Oryza sativa Os03g0376800, Nucleic acid binding protein [Q0DRK2]

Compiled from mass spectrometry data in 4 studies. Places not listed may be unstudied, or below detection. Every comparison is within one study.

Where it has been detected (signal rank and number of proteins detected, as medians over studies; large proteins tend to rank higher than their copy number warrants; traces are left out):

- cultured cells: no. 920 of 1900 (1 study)
- leaf: no. 3100 of 7800 (3 studies, 2900 to 6900)
- seed: no. 3600 of 6000 (1 study)